## Homo sapiens NUS1 – Dehydrodolichyl diphosphate synthase complex subunit NUS1 [Q96E22]

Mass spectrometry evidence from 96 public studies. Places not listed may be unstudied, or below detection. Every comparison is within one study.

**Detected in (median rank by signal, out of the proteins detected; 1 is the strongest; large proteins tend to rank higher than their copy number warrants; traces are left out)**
SK-N-BE(2) cells	#610 of 6000 (1 study)
soleus muscle	#2900 of 5800 (1 study)
CD8+ CAR-T cells	#3100 of 6400 (1 study)
Flp-In T-REx 293 cells	#3900 of 8300 (1 study)
SCaBER cells	#3200 of 5400 (1 study)
induced pluripotent stem cells	#3900 of 7800 (6 studies, 1400 to 5200)
MDA-MB-231 cells	#3800 of 7200 (2 studies, 1600 to 6100)
RC-K8 cells	#4200 of 7800 (1 study)
OV231 cells	#4000 of 7200 (1 study)
PANC-1 cells	#4400 of 8400 (1 study)
Huh7 cells	#4200 of 7400 (1 study)
N/TERT-1 keratinocytes	#4100 of 6900 (1 study)
MIA PaCa-2 cells	#4400 of 7700 (2 studies, 4300 to 4600)
proximal tubular epithelial cells	#4100 of 6400 (1 study)
CD4+ T cells	#4500 of 7700 (1 study)
embryoid bodies	#5100 of 9500 (1 study)
iPSC-derived cardiomyocytes	#4900 of 8600 (2 studies, 4000 to 5700)
LM2 cells	#4500 of 7400 (1 study)
brain endothelial cells	#4900 of 8500 (1 study)
LNCaP cells	#5000 of 8800 (1 study)
embryonic stem cells	#5100 of 8900 (3 studies, 4600 to 5700)
PC-3 cells	#5100 of 9000 (1 study)
aortic endothelial cells	#5100 of 8600 (1 study)
mesangial cells	#4600 of 6800 (1 study)
HUVEC	#5200 of 8500 (3 studies, 590 to 5400)
prostate cancer cells	#5500 of 9600 (1 study)
lung endothelial cells	#5200 of 8500 (1 study)
NCI-H660 cells	#5500 of 9500 (1 study)
kidney endothelial cells	#5300 of 8500 (1 study)
HFFF-TERT fibroblasts (Homo sapiens with human cytomegalovirus)	#4900 of 7300 (1 study)
HepG2 cells	#5200 of 8200 (5 studies, 4300 to 6600)
mesenchymal stem cells	#5000 of 7500 (1 study)
THP-1 macrophages	#4900 of 7100 (1 study)
HEK293T cells	#5400 of 8500 (4 studies, 5200 to 6400)
foreskin fibroblasts	#5500 of 8800 (1 study)
OVCAR-3 cells	#5000 of 7300 (1 study)
HCT116 cells	#5200 of 7600 (2 studies, 5000 to 5400)
liver endothelial cells	#5600 of 8400 (1 study)
endothelial colony forming cells	#5500 of 8300 (1 study)
HT-29 cells	#5600 of 8300 (2 studies, 4500 to 6800)
HT-1080 cells	#5800 of 8900 (1 study)
blood outgrowth endothelial cells	#5700 of 8300 (1 study)
A549 cells (Homo sapiens with Influenza A virus)	#5800 of 8800 (2 studies, 5600 to 6100)
HEK293 Flp-In cells	#5700 of 8400 (1 study)
HEK293 cells	#6000 of 9000 (3 studies, 5800 to 6300)
PSN1 cells	#6000 of 8900 (1 study)
cardiac endothelial cells	#5900 of 8400 (1 study)
U2OS cells	#6000 of 8700 (1 study)
SNU-C5 cells (Homo sapiens with Escherichia coli)	#6300 of 9100 (1 study)
MDA-MB-468 cells	#7000 of 11000 (1 study)

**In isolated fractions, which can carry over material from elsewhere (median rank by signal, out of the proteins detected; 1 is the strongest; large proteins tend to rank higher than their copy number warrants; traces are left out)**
SUM159PT cells, lipid droplets	#110 of 620 (1 study)
THP-1 macrophages, lipid droplets	#230 of 1600 (1 study)

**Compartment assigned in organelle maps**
endoplasmic reticulum, including peroxisome	HCC827 cells, NCI-H322 cells, U251 cells
endoplasmic reticulum	HEK293 cells, THP-1 cells

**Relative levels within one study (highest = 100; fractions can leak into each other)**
BT-549 cells 100, HCC1954 cells 70, SK-BR-3 cells 59, HCC1569 cells 56, down to HCC70 cells 35
SUM149PT cells 100, CAL-51 cells 73, HCC1419 cells 72, BT-20 cells 69, down to HCC38 cells 45
BT-549 cells 100, HCC2157 cells 66, MDA-MB-468 cells 46, HCC1599 cells 42, down to HCC1937 cells 26

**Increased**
influenza A virus infection (18 h) vs mock [human A549 cells]: 1.7× (n=3)
EBV infection (2 days) vs uninfected [primary B cells isolated from human peripheral blood and cultured]: 3.3× (n=3)
EBV infection (4 days) vs uninfected [primary B cells isolated from human peripheral blood and cultured]: 3.5× (n=3)
EBV infection (7 days) vs uninfected [primary B cells isolated from human peripheral blood and cultured]: 3.6× (n=3)
EBV infection (14 days) vs uninfected [primary B cells isolated from human peripheral blood and cultured]: 4× (n=3)
EBV infection (28 days) vs uninfected [primary B cells isolated from human peripheral blood and cultured]: 3.7× (n=3)
Torin plus ATR inhibitor vs Torin alone [cultured human cells (FamC set)]: 1.4× (n=4)
WEHI-092 (10 µM, 6 h) vs DMSO [human DLD-1 colorectal cancer cells]: 2× (n=5)
WEHI-092 (6 h) vs DMSO [human DLD-1 colorectal adenocarcinoma cells]: 2× (n=5)
E326K GCase overexpression vs empty vector [human Flp-In T-REx HEK293 cells inducibly expressing V5-FLAG-tagged GCase or empty vector]: 1.7× (n=2)
L444P GCase overexpression vs empty vector [human Flp-In T-REx HEK293 cells inducibly expressing V5-FLAG-tagged GCase or empty vector]: 1.6× (n=2)
MG132 vs DMSO in complete medium [human HEK293T cells]: 2.9× (n=4)
MG132 (from 2 h after infection) vs no MG132, in vaccinia virus infection at 12 h [human HFFF-TERT fibroblasts]: 1.6× (n=3)
CD44 siRNA knockdown vs control [human Hs578T breast cancer cells]: 1.4× (n=3)
elesclomol with CuCl2 vs vehicle (DMSO) [human HT-1080 fibrosarcoma cells]: 1.3× (n=3)
RSL3 vs vehicle (DMSO) [human HT-1080 fibrosarcoma cells]: 1.3× (n=3)
25 µM mitragynine (24 h) vs DMSO vehicle [human HT-29 colorectal adenocarcinoma cells]: quantified only in 25 µM mitragynine (n=5)
50 µM mitragynine (24 h) vs DMSO vehicle [human HT-29 colorectal adenocarcinoma cells]: quantified only in 50 µM mitragynine (n=5)
iPSC 201B7 vs parental dermal fibroblasts [human induced pluripotent stem cells 201B7 vs human dermal fibroblasts HDF1388 in culture]: 2.2× (n=3)
day 4 of differentiation vs day 0 iPSCs [human Ff-I01 iPSCs differentiated into hepatocyte-like cells in 2D culture]: 2.4× (n=2)
day 7 of differentiation vs day 0 iPSCs [human Ff-I01 iPSCs differentiated into hepatocyte-like cells in 2D culture]: 2.8× (n=3)
day 9 of differentiation vs day 0 iPSCs [human Ff-I01 iPSCs differentiated into hepatocyte-like cells in 2D culture]: 1.8× (n=3)
day 11 of differentiation vs day 0 iPSCs [human Ff-I01 iPSCs differentiated into hepatocyte-like cells in 2D culture]: 2× (n=3)
day 13 of differentiation vs day 0 iPSCs [human Ff-I01 iPSCs differentiated into hepatocyte-like cells in 2D culture]: 2.3× (n=3)
activation for 18 h vs unstimulated [human Jurkat T cells]: 1.6× (n=3)
ATP6V1E1 knockdown vs non-targeting control [lysosomes isolated by Lyso-IP from human K562 CRISPRi cells (total lysosomal extract)]: 1.6× (n=3)
imatinib-resistant ImR vs parental K562, both drug-free [human K562 chronic myeloid leukemia cells and their imatinib-resistant derivative ImR]: 1.6× (n=4)
CL1-5 cell line vs CL1-0 cell line [membrane proteins from human lung adenocarcinoma cell lines]: 2.5× (n=3)
12 h after enzymatic dissociation vs undissociated monolayer [human induced pluripotent stem cell-derived retinal pigment epithelium monolayers]: 1.3× (n=3)
48 h after enzymatic dissociation vs undissociated monolayer [human induced pluripotent stem cell-derived retinal pigment epithelium monolayers]: 1.4× (n=3)
rosiglitazone vs DMSO (4 days) [in vitro differentiated human SGBS adipocytes]: 1.6× (n=4)
rosiglitazone vs DMSO (8 days) [in vitro differentiated human SGBS adipocytes]: 2.3× (n=3)
10 µM TBBPA vs DMSO (8 days) [in vitro differentiated human SGBS adipocytes]: 2× (n=4)
10 µM TBBPS vs DMSO (8 days) [in vitro differentiated human SGBS adipocytes]: 2× (n=4)
10 µM TCBPS vs DMSO (8 days) [in vitro differentiated human SGBS adipocytes]: 1.6× (n=4)
chloroquine vs untreated [small extracellular vesicles from human triple-negative breast cancer cells]: 1.5× (n=3)

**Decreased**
Torin vs DMSO [cultured human cells (FamC set)]: 1.3× (n=4)
embryoid body differentiation vs undifferentiated stem cells [embryoid bodies differentiated from human H9 embryonic stem cells vs human H9 embryonic stem cells]: 1.3× (n=3)
gefitinib-resistant HCC827/GR vs parental HCC827 [human HCC827 lung adenocarcinoma cells]: 2.9× (n=3)
BI03058451 (1 µM, 24 h) vs DMSO [human HEK293 cells]: 1.4× (n=3)
cycloheximide (100 µg/ml, 24 h) vs DMSO [human HEK293 cells]: 1.4× (n=3)
MFN2 knockout vs wild type [human HEK293 cells]: 1.6× (n=5)
COX6B1 knockout vs wild type [human HEK293 cells]: 1.7× (n=3)
MLN4924 (2 µM, 24 h) vs DMSO [human HEK293T cells]: 1.5× (n=3)
chronic heat stress 39 °C for 4 days vs 37 °C, Hsp90α knockout [human HEK293T cells]: 1.6× (n=3)
chronic heat stress 39 °C for 1 day vs 37 °C, Hsp90β knockout [human HEK293T cells]: 1.6× (n=3)
serum starvation (0.01% FBS, 1 day) vs complete medium [proliferative early-passage human IMR90 lung fibroblasts]: 1.9× (n=3)
induced hepatocytes vs iPSCs, both control [induced hepatocytes differentiated from human iPSCs in culture vs human induced pluripotent stem cells]: 1.8× (n=5)
Ngn2-induced neurons (18 days) vs hiPSCs [human hiPSC-derived Ngn2-induced neurons vs human hiPSCs]: quantified only in hiPSC (n=2)
day 1 vs day 0 of neuronal differentiation [H9 human embryonic stem cells differentiating into induced neurons by NGN2 induction]: 1.4× (n=2)
day 2 vs day 0 of neuronal differentiation [H9 human embryonic stem cells differentiating into induced neurons by NGN2 induction]: 2.2× (n=2)
day 4 vs day 0 of neuronal differentiation [H9 human embryonic stem cells differentiating into induced neurons by NGN2 induction]: 2.8× (n=2)
day 6 vs day 0 of neuronal differentiation [H9 human embryonic stem cells differentiating into induced neurons by NGN2 induction]: 3.1× (n=2); this study has 3 more such comparisons
day 7 of neuronal induction vs undifferentiated iPSCs [human iPSC-derived cells carrying doxycycline-inducible NGN2, cultured feeder-free]: 4.4× (n=3)
day 14 of neuronal induction vs undifferentiated iPSCs [human iPSC-derived cells carrying doxycycline-inducible NGN2, cultured feeder-free]: 4.9× (n=3)
day 60 vs day 5 of maturation, wild type [human iPSC-derived cardiomyocytes]: quantified only in WT day 5 (n=3)
day 60 vs day 5 of maturation, cTnC D65A mutant [human iPSC-derived cardiomyocytes]: quantified only in D65A day 5 (n=3)
day 17 of differentiation vs day 0 [human induced pluripotent stem cells differentiated into keratinocytes in culture]: 2.2× (n=5)
day 21 of neuronal differentiation vs undifferentiated iPSCs [human KOLF2.1J iPSCs differentiated into neurons in culture]: 2× (n=5)
day 28 of neuronal differentiation vs undifferentiated iPSCs [human KOLF2.1J iPSCs differentiated into neurons in culture]: 1.6× (n=5)
day 15 of differentiation vs day 0, wild type [human LUHMES cells differentiated towards neurons in culture]: 2.8× (n=3)
day 3 vs day 0 of neuronal induction, 2D culture [human ReNcell neural stem cells differentiated into neurons]: 1.8× (n=2)
day 8 vs day 0 of neuronal induction, 2D culture [human ReNcell neural stem cells differentiated into neurons]: 1.9× (n=2)
day 3 vs day 0 of neuronal induction, 3D culture [human ReNcell neural stem cells differentiated into neurons]: 1.5× (n=2)
day 8 vs day 0 of neuronal induction, 3D culture [human ReNcell neural stem cells differentiated into neurons]: 1.4× (n=2)
day 18 vs day 0 of neuronal induction, 3D culture [human ReNcell neural stem cells differentiated into neurons]: 1.4× (n=2)
CTCF degradation by IAA (48 h) vs untreated [human SEM B-cell acute lymphoblastic leukemia cells carrying an auxin-inducible degron on CTCF]: 1.5× (n=3)
2% DMSO vs N2B27 medium without DMSO [human naive pluripotent stem cells differentiated in 2D culture toward trophectoderm]: 1.6×
EL133 vs Bardoxolone [human U2OS cells]: 1.5× (n=4)

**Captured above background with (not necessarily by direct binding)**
TXNDC15-GFP pull-down vs control IP [GFP pull-downs from human cultured epithelial cells]: 120× (n=2)
FLAG-USP19 pull-down vs FLAG-MXRA8 pull-down [anti-FLAG pull-downs from human HEK293T cells]: 2.4× (n=4)

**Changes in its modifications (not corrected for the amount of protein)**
S76 phosphorylation (Q96E22): 30 min anti-IgM stimulation vs unstimulated, both with DMSO solvent [human BL-2 Burkitt lymphoma cells]: 1.4× higher (n=2)